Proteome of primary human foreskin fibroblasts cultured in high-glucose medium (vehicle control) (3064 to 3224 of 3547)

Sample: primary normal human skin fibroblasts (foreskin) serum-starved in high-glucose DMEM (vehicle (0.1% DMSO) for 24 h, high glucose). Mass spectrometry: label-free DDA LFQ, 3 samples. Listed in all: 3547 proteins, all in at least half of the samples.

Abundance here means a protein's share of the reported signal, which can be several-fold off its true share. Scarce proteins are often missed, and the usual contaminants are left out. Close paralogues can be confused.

Rank	Symbol	Accession	Name	Share (ppm)	Detected in
3064	THSD4	Q6ZMP0	Thrombospondin type-1 domain-containing protein 4	9.5	3/3
3065	LRRC57	Q8N9N7	Leucine-rich repeat-containing protein 57	9.5	3/3
3066	RIPK1	Q13546	Receptor-interacting serine/threonine-protein kinase 1	9.5	2/3
3067	SLC16A2	P36021	Monocarboxylate transporter 8	9.4	2/3
3068	AK5	Q9Y6K8	Adenylate kinase isoenzyme 5	9.4	3/3
3069	SRSF4	Q08170	Serine/arginine-rich splicing factor 4	9.4	3/3
3070	BCL10	O95999	B-cell lymphoma/leukemia 10	9.4	2/3
3071	CGGBP1	Q9UFW8	CGG triplet repeat-binding protein 1	9.4	2/3
3072	MRPL14	Q6P1L8	Large ribosomal subunit protein uL14m	9.4	3/3
3073	AVEN	Q9NQS1	Cell death regulator Aven	9.4	3/3
3074	RBM27	Q9P2N5	RNA-binding protein 27	9.4	3/3
3075	NUBP1	P53384	Cytosolic Fe-S cluster assembly factor NUBP1	9.3	2/3
3076	STK10	O94804	Serine/threonine-protein kinase 10	9.3	3/3
3077	PAF1	Q8N7H5	RNA polymerase II-associated factor 1 homolog	9.3	3/3
3078	CWC15	Q9P013	Spliceosome-associated protein CWC15 homolog	9.3	2/3
3079	PTPRF	P10586	Receptor-type tyrosine-protein phosphatase F	9.3	3/3
3080	MT-ND2	P03891	NADH-ubiquinone oxidoreductase chain 2	9.3	3/3
3081	NOL9	Q5SY16	Polynucleotide 5'-hydroxyl-kinase NOL9	9.3	3/3
3082	RBM12B	Q8IXT5	RNA-binding protein 12B	9.3	3/3
3083	TMEM30A	Q9NV96	Cell cycle control protein 50A	9.3	3/3
3084	OXA1L	Q15070	Mitochondrial inner membrane protein OXA1L	9.2	3/3
3085	PUDP	Q08623	Pseudouridine-5'-phosphatase	9.2	3/3
3086	PCBD1	P61457	Pterin-4-alpha-carbinolamine dehydratase	9.2	3/3
3087	RAB9A	P51151	Ras-related protein Rab-9A	9.2	2/3
3088	VRK2	Q86Y07	Serine/threonine-protein kinase VRK2	9.2	3/3
3089	ARHGEF10	O15013	Rho guanine nucleotide exchange factor 10	9.2	3/3
3090	GATD1	Q8NB37	Glutamine amidotransferase-like class 1 domain-containing protein 1	9.1	3/3
3091	EFR3A	Q14156	Protein EFR3 homolog A	9.1	3/3
3092	SMAP1	Q8IYB5	Stromal membrane-associated protein 1	9.1	2/3
3093	NFIX	Q14938	Nuclear factor 1 X-type	9.1	2/3
3094	PALS2	Q9NZW5	Protein PALS2	9.1	3/3
3095	COG4	Q9H9E3	Conserved oligomeric Golgi complex subunit 4	9.1	3/3
3096	SETD7	Q8WTS6	Histone-lysine N-methyltransferase SETD7	9.1	3/3
3097	GALNT5	Q7Z7M9	Polypeptide N-acetylgalactosaminyltransferase 5	9.1	3/3
3098	RFLNB	Q8N5W9	Refilin-B	9.1	2/3
3099	QRICH1	Q2TAL8	Transcriptional regulator QRICH1	9	2/3
3100	COL7A1	Q02388	Collagen alpha-1(VII) chain	8.9	2/3
3101	PLA2G4A	P47712	Cytosolic phospholipase A2	8.9	3/3
3102	XRCC1	P18887	DNA repair protein XRCC1	8.9	3/3
3103	CHAMP1	Q96JM3	Chromosome alignment-maintaining phosphoprotein 1	8.9	3/3
3104	BCAM	P50895	Basal cell adhesion molecule	8.9	3/3
3105	CDC16	Q13042	Cell division cycle protein 16 homolog	8.9	3/3
3106	JUND	P17535	Transcription factor JunD	8.8	3/3
3107	RABL6	Q3YEC7	Rab-like protein 6	8.8	3/3
3108	SEMA3B	Q13214	Semaphorin-3B	8.8	3/3
3109	FUCA2	Q9BTY2	Plasma alpha-L-fucosidase	8.8	3/3
3110	IK	Q13123	Protein Red	8.8	2/3
3111	ARMCX2	Q7L311	Armadillo repeat-containing X-linked protein 2	8.7	3/3
3112	COMMD10	Q9Y6G5	COMM domain-containing protein 10	8.7	3/3
3113	DHRS7B	Q6IAN0	Dehydrogenase/reductase SDR family member 7B	8.7	3/3
3114	ZNF428	Q96B54	Zinc finger protein 428	8.7	3/3
3115	DHFR	P00374	Dihydrofolate reductase	8.7	3/3
3116	GADD45GIP1	Q8TAE8	Large ribosomal subunit protein mL64	8.7	3/3
3117	SMARCA1	P28370	SWI/SNF-related matrix-associated actin-dependent regulator of chromatin subfamily A member 1	8.6	3/3
3118	GOSR1	O95249	Golgi SNAP receptor complex member 1	8.6	3/3
3119	GATAD2B	Q8WXI9	Transcriptional repressor p66-beta	8.6	2/3
3120	EXT1	Q16394	Exostosin-1	8.6	3/3
3121	COL5A2	P05997	Collagen alpha-2(V) chain	8.6	2/3
3122	NELFCD	Q8IXH7	Negative elongation factor C/D	8.6	2/3
3123	LIMS3	P0CW19	LIM and senescent cell antigen-like-containing domain protein 3	8.5	2/3
3124	LRCH3	Q96II8	DISP complex protein LRCH3	8.5	3/3
3125	HEXIM1	O94992	Protein HEXIM1	8.5	2/3
3126	SOD3	P08294	Extracellular superoxide dismutase [Cu-Zn]	8.5	3/3
3127	TRAPPC5	Q8IUR0	Trafficking protein particle complex subunit 5	8.5	3/3
3128	BRCC3	P46736	Lys-63-specific deubiquitinase BRCC36	8.5	3/3
3129	BABAM1	Q9NWV8	BRISC and BRCA1-A complex member 1	8.4	2/3
3130	SRXN1	Q9BYN0	Sulfiredoxin-1	8.4	2/3
3131	FRMD6	Q96NE9	FERM domain-containing protein 6	8.4	3/3
3132	RETREG3	Q86VR2	Reticulophagy regulator 3	8.4	3/3
3133	CCNK	O75909	Cyclin-K	8.4	3/3
3134	COMMD2	Q86X83	COMM domain-containing protein 2	8.4	2/3
3135	GUSB	P08236	Beta-glucuronidase	8.4	3/3
3136	KIF4A	O95239	Chromosome-associated kinesin KIF4A	8.3	3/3
3137	ACY1	Q03154	Aminoacylase-1	8.3	3/3
3138	GCLC	P48506	Glutamate--cysteine ligase catalytic subunit	8.3	3/3
3139	ENDOG	Q14249	Endonuclease G, mitochondrial	8.3	3/3
3140	FBXL18	Q96ME1	F-box/LRR-repeat protein 18	8.3	3/3
3141	CDC42BPA	Q5VT25	Serine/threonine-protein kinase MRCK alpha	8.3	3/3
3142	LIG3	P49916	DNA ligase 3	8.3	3/3
3143	PIGU	Q9H490	GPI-anchor transamidase component PIGU	8.3	2/3
3144	SIN3A	Q96ST3	Paired amphipathic helix protein Sin3a	8.2	2/3
3145	STAT5B/STAT5A	P51692	Signal transducer and activator of transcription 5B	8.2	3/3
3146	MINDY3	Q9H8M7	Ubiquitin carboxyl-terminal hydrolase MINDY-3	8.2	3/3
3147	CDS2	O95674	Phosphatidate cytidylyltransferase 2	8.2	3/3
3148	ASH2L	Q9UBL3	Set1/Ash2 histone methyltransferase complex subunit ASH2	8.2	3/3
3149	PPP2R5C	Q13362	Serine/threonine-protein phosphatase 2A 56 kDa regulatory subunit gamma isoform	8.2	2/3
3150	LACTB	P83111	Serine beta-lactamase-like protein LACTB, mitochondrial	8.2	2/3
3151	DCLK1	O15075	Serine/threonine-protein kinase DCLK1	8.1	2/3
3152	LZIC	Q8WZA0	Protein LZIC	8.1	2/3
3153	LRRC8A	Q8IWT6	Volume-regulated anion channel subunit LRRC8A	8.1	3/3
3154	PTX3	P26022	Pentraxin-related protein PTX3	8.1	3/3
3155	MYD88	Q99836	Myeloid differentiation primary response protein MyD88	8.1	2/3
3156	TBC1D2	Q9BYX2	TBC1 domain family member 2A	8.1	3/3
3157	NELFA	Q9H3P2	Negative elongation factor A	8.1	3/3
3158	MRPS17	Q9Y2R5	Small ribosomal subunit protein uS17m	8.1	2/3
3159	FBXO7	Q9Y3I1	F-box only protein 7	8.1	3/3
3160	FAM234A	Q9H0X4	Protein FAM234A	8.1	3/3
3161	DIP2B	Q9P265	Disco-interacting protein 2 homolog B	8.1	2/3
3162	COMMD6	Q7Z4G1	COMM domain-containing protein 6	8.1	2/3
3163	NADK2	Q4G0N4	NAD kinase 2, mitochondrial	8.1	3/3
3164	VPS13C	Q709C8	Intermembrane lipid transfer protein VPS13C	8	3/3
3165	DDX54	Q8TDD1	ATP-dependent RNA helicase DDX54	8	2/3
3166	SLC38A2	Q96QD8	Sodium-coupled neutral amino acid symporter 2	8	3/3
3167	DCTN5	Q9BTE1	Dynactin subunit 5	8	2/3
3168	COG6	Q9Y2V7	Conserved oligomeric Golgi complex subunit 6	8	3/3
3169	POLR1A	O95602	DNA-directed RNA polymerase I subunit RPA1	8	3/3
3170	DIMT1	Q9UNQ2	Dimethyladenosine transferase	8	3/3
3171	TMEM147	Q9BVK8	BOS complex subunit TMEM147	7.9	3/3
3172	ACADS	P16219	Short-chain specific acyl-CoA dehydrogenase, mitochondrial	7.9	2/3
3173	GM2A	P17900	Ganglioside GM2 activator	7.9	2/3
3174	DTD1	Q8TEA8	D-aminoacyl-tRNA deacylase 1	7.9	2/3
3175	PPFIA1	Q13136	Liprin-alpha-1	7.9	3/3
3176	LZTFL1	Q9NQ48	Leucine zipper transcription factor-like protein 1	7.9	2/3
3177	GTF2F1	P35269	General transcription factor IIF subunit 1	7.8	3/3
3178	PIP4K2B	P78356	Phosphatidylinositol 5-phosphate 4-kinase type-2 beta	7.8	3/3
3179	NPR2	P20594	Atrial natriuretic peptide receptor 2	7.8	3/3
3180	NQO2	P16083	Ribosyldihydronicotinamide dehydrogenase [quinone]	7.8	3/3
3181	SERF2	P84101	Small EDRK-rich factor 2	7.8	3/3
3182	ARFGEF2	Q9Y6D5	Brefeldin A-inhibited guanine nucleotide-exchange protein 2	7.8	3/3
3183	PPP1R12C	Q9BZL4	Protein phosphatase 1 regulatory subunit 12C	7.8	2/3
3184	PHLDA3	Q9Y5J5	Pleckstrin homology-like domain family A member 3	7.8	3/3
3185	CMTR1	Q8N1G2	Cap-specific mRNA (nucleoside-2'-O-)-methyltransferase 1	7.8	3/3
3186	TXN2	Q99757	Thioredoxin, mitochondrial	7.8	3/3
3187	IMP3	Q9NV31	U3 small nucleolar ribonucleoprotein protein IMP3	7.8	3/3
3188	LPCAT3	Q6P1A2	Lysophospholipid acyltransferase 5	7.8	2/3
3189	MRPL50	Q8N5N7	Large ribosomal subunit protein mL50	7.8	3/3
3190	XPC	Q01831	DNA repair protein complementing XP-C cells	7.7	3/3
3191	DNAJC1	Q96KC8	DnaJ homolog subfamily C member 1	7.7	3/3
3192	PRKCI	P41743	Protein kinase C iota type	7.7	3/3
3193	WASHC3	Q9Y3C0	WASH complex subunit 3	7.7	3/3
3194	PQBP1	O60828	Polyglutamine-binding protein 1	7.7	2/3
3195	PPP2R1B	P30154	Serine/threonine-protein phosphatase 2A 65 kDa regulatory subunit A beta isoform	7.7	3/3
3196	MRPS25	P82663	Small ribosomal subunit protein mS25	7.7	3/3
3197	JAGN1	Q8N5M9	Protein jagunal homolog 1	7.7	2/3
3198	XPO4	Q9C0E2	Exportin-4	7.7	3/3
3199	SNAPIN	O95295	SNARE-associated protein Snapin	7.7	2/3
3200	CASP6	P55212	Caspase-6	7.6	3/3
3201	VPS25	Q9BRG1	Vacuolar protein-sorting-associated protein 25	7.6	2/3
3202	HEATR6	Q6AI08	HEAT repeat-containing protein 6	7.6	3/3
3203	MRPL45	Q9BRJ2	Large ribosomal subunit protein mL45	7.6	2/3
3204	FAM91A1	Q658Y4	Protein FAM91A1	7.5	3/3
3205	TSC22D4	Q9Y3Q8	TSC22 domain family protein 4	7.5	3/3
3206	SQLE	Q14534	Squalene monooxygenase	7.5	3/3
3207	RING1	Q06587	E3 ubiquitin-protein ligase RING1	7.5	2/3
3208	VPS36	Q86VN1	Vacuolar protein-sorting-associated protein 36	7.5	3/3
3209	HECTD1	Q9ULT8	E3 ubiquitin-protein ligase HECTD1	7.5	2/3
3210	CLIC3	O95833	Chloride intracellular channel protein 3	7.4	3/3
3211	PPP1R10	Q96QC0	Serine/threonine-protein phosphatase 1 regulatory subunit 10	7.4	3/3
3212	DCTN6	O00399	Dynactin subunit 6	7.4	2/3
3213	CRYZL1	O95825	Quinone oxidoreductase-like protein 1	7.4	3/3
3214	MRPS28	Q9Y2Q9	Small ribosomal subunit protein bS1m	7.4	2/3
3215	YIPF3	Q9GZM5	Protein YIPF3	7.3	2/3
3216	PRKAB1	Q9Y478	5'-AMP-activated protein kinase subunit beta-1	7.3	2/3
3217	GLMN	Q92990	Glomulin	7.3	3/3
3218	NOL3	O60936	Nucleolar protein 3	7.3	3/3
3219	GABPA	Q06546	GA-binding protein alpha chain	7.2	3/3
3220	ANAPC7	Q9UJX3	Anaphase-promoting complex subunit 7	7.2	3/3
3221	TRAPPC12	Q8WVT3	Trafficking protein particle complex subunit 12	7.2	3/3
3222	BIRC6	Q9NR09	Dual E2 ubiquitin-conjugating enzyme/E3 ubiquitin-protein ligase BIRC6	7.2	3/3
3223	SLC12A9	Q9BXP2	Solute carrier family 12 member 9	7.2	3/3
3224	DDI2	Q5TDH0	Protein DDI1 homolog 2	7.2	3/3